## Phage protein (CD630_09420), Clostridioides difficile

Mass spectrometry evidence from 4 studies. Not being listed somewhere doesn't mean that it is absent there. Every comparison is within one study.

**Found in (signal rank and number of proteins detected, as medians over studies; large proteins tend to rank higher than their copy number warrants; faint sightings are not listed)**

* cultured cells (Clostridioides difficile with Agathobacter rectalis) [no. 200 of 1700 (1 study)]
* cultured cells [no. 230 of 1600 (3 studies, 130 to 510)]

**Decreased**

* Clostridioides difficile 630 grown anaerobically in mGAM medium; co-culture with Agathobacter rectalis vs mono-culture: 1.6× (n=4)
* spores of Clostridioides difficile 630 vs vegetative cells of Clostridioides difficile 630 grown in culture; spores vs vegetative cells: 6.3× (n=3)